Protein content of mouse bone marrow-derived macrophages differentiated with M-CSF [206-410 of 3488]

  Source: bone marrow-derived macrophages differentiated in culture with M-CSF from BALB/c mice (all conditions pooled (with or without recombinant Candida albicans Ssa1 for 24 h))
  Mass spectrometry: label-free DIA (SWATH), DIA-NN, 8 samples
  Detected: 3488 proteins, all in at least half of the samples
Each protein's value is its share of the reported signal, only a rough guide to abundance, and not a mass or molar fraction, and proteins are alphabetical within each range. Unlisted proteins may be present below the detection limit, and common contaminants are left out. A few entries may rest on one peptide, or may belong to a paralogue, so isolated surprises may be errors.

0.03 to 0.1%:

| gene name | protein id |
| --- | --- |
| Abi1 | Q8CBW3 |
| Aco2 | Q99KI0 |
| Acp2 | P24638 |
| Acp5 | Q05117 |
| Aga | Q64191 |
| Ahcy | P50247 |
| Anxa3 | O35639 |
| Anxa6 | P14824 |
| Anxa7 | Q07076 |
| Ap2b1 | Q9DBG3 |
| Ap2m1 | P84091 |
| Apoe | P08226 |
| Aprt | P08030 |
| Arhgdib | Q61599 |
| Arl8b | Q9CQW2 |
| Arpc1b | Q9WV32 |
| Asah1 | Q9WV54 |
| Atox1 | O08997 |
| Atp2b1 | G5E829 |
| Atp5f1d | Q9D3D9 |
| Atp5f1e | P56382 |
| Atp5pb | Q9CQQ7 |
| Atp5pd | Q9DCX2 |
| Atp6v0d1 | P51863 |
| Atp6v1c1 | Q9Z1G3 |
| Calm1/Calm2/Calm3 | P0DP26 |
| Capza1 | P47753 |
| Capzb | P47757 |
| Cat | P24270 |
| Ccdc47 | Q9D024 |
| Cct2 | P80314 |
| Cct3 | P80318 |
| Cct4 | P80315 |
| Cct6a | P80317 |
| Cct7 | P80313 |
| Cd14 | P10810 |
| Cd36 | Q08857 |
| Cd84 | Q18PI6 |
| Clta | O08585 |
| Cmpk2 | Q3U5Q7 |
| Copb2 | O55029 |
| Cox6c | Q9CPQ1 |
| Crip1 | P63254 |
| Cs | Q9CZU6 |
| Cstf3 | Q99LI7 |
| Cyb5r3 | Q9DCN2 |
| Cyrib | Q921M7 |
| Dars1 | Q922B2 |
| Ddost | O54734 |
| Ddx39b | Q9Z1N5 |
| Dld | O08749 |
| Dpp7 | Q9ET22 |
| Dync1h1 | Q9JHU4 |
| Eef1b | O70251 |
| Eef1d | P57776 |
| Eef1g | Q9D8N0 |
| Ehd1 | Q9WVK4 |
| Ehd4 | Q9EQP2 |
| Eif4a3 | Q91VC3 |
| Eif4b | Q8BGD9 |
| Eif6 | O55135 |
| Erp29 | P57759 |
| Ethe1 | Q9DCM0 |
| Fermt3 | Q8K1B8 |
| Fkbp1a | P26883 |
| Fth1 | P09528 |
| Ganab | Q8BHN3 |
| Gba1 | P17439 |
| Gclm | O09172 |
| Gla | P51569 |
| Glud1 | P26443 |
| Gm2a | Q60648 |
| Gnb1 | P62874 |
| Got1 | P05201 |
| Got2 | P05202 |
| Gpi | P06745 |
| Grb2 | Q60631 |
| Gsr | P47791 |
| Gsto1 | O09131 |
| H2ac4/H2ac6/H2ac7/… | C0HKE1 |
| H2az1/H2az2 | P0C0S6 |
| H2bc26/H2bu2 | Q8CGP0 |
| Hadha | Q8BMS1 |
| Hadhb | Q99JY0 |
| Hk1 | P17710 |
| Hnrnpc | Q9Z204 |
| Hnrnpm | Q9D0E1 |
| Hprt1 | P00493 |
| Hspa1l | P16627 |
| Hspa9 | P38647 |
| Hspd1 | P63038 |
| Hspe1 | Q64433 |
| Ifi44l | Q9BDB7 |
| Isg15 | Q64339 |
| Itgam | P05555 |
| Khsrp | Q3U0V1 |
| Kpnb1 | P70168 |
| Lamp1 | P11438 |
| Lamp2 | P17047 |
| Lrrc59 | Q922Q8 |
| M6pr | P24668 |
| Man2b1 | O09159 |
| Mapk3 | Q63844 |
| Mtco2 | P00405 |
| Mvp | Q9EQK5 |
| Myl1 | P05977 |
| Nampt | Q99KQ4 |
| Nceh1 | Q8BLF1 |
| Ncf2 | O70145 |
| Ncf4 | P97369 |
| Ncl | P09405 |
| Npc1 | O35604 |
| Nptn | P97300 |
| Oxct1 | Q9D0K2 |
| P2rx4 | Q9JJX6 |
| Pa2g4 | P50580 |
| Pcbp1 | P60335 |
| Pcna | P17918 |
| Pdia6 | Q922R8 |
| Pdxk | Q8K183 |
| Pgls | Q9CQ60 |
| Pgrmc1 | O55022 |
| Phb1 | P67778 |
| Pld3 | O35405 |
| Pld4 | Q8BG07 |
| Plek | Q9JHK5 |
| Plp2 | Q9R1Q7 |
| Por | P37040 |
| Prdx2 | Q61171 |
| Prkar1a | Q9DBC7 |
| Psma1 | Q9R1P4 |
| Psma2 | P49722 |
| Psma3 | O70435 |
| Psma4 | Q9R1P0 |
| Psma5 | Q9Z2U1 |
| Psma7 | Q9Z2U0 |
| Psmb10 | O35955 |
| Psmb2 | Q9R1P3 |
| Psmd13 | Q9WVJ2 |
| Psme1 | P97371 |
| Psme2 | P97372 |
| Ptpn6 | P29351 |
| Ptprc | P06800 |
| Rab35 | Q6PHN9 |
| Rab5c | P35278 |
| Rab6a | P35279 |
| Rab8b | P61028 |
| Rac1 | P63001 |
| Ran | P62827 |
| Rhog | P84096 |
| Rpl10 | Q6ZWV3 |
| Rpl11 | Q9CXW4 |
| Rpl15 | Q9CZM2 |
| Rpl19 | P84099 |
| Rpl22 | P67984 |
| Rpl26 | P61255 |
| Rpl27 | P61358 |
| Rpl27a | P14115 |
| Rpl31 | P62900 |
| Rpl4 | Q9D8E6 |
| Rpl5 | P47962 |
| Rpl7a | P12970 |
| Rplp0 | P14869 |
| Rplp2 | P99027 |
| Rpn1 | Q91YQ5 |
| Rps13 | P62301 |
| Rps21 | Q9CQR2 |
| Rps26 | P62855 |
| Rps3 | P62908 |
| Rps3a | P97351 |
| Rps8 | P62242 |
| Rps9 | Q6ZWN5 |
| S100a10 | P08207 |
| Sdhb | Q9CQA3 |
| Serpinb6 | Q60854 |
| Sgpl1 | Q8R0X7 |
| Slc37a2 | Q9WU81 |
| Slc3a2 | P10852 |
| Snd1 | Q78PY7 |
| Snrpd3 | P62320 |
| Snrpe | P62305 |
| Snrpg | P62309 |
| Snrpn | P63163 |
| Snx2 | Q9CWK8 |
| Snx3 | O70492 |
| Ssr4 | Q62186 |
| Stmn1 | P54227 |
| Stom | P54116 |
| Surf4 | Q64310 |
| Tbca | P48428 |
| Tmed5 | Q9CXE7 |
| Tmpo | Q61029 |
| Tmprss13 | Q5U405 |
| Tpm4 | Q6IRU2 |
| Tpp1 | O89023 |
| Tpt1 | P63028 |
| Tubb2a | Q7TMM9 |
| Tubb6 | Q922F4 |
| Txn | P10639 |
| Txndc17 | Q9CQM5 |
| Txnl1 | Q8CDN6 |
| Uba1 | Q02053 |
| Uqcrc1 | Q9CZ13 |
| Vcp | Q01853 |
| Ywhae | P62259 |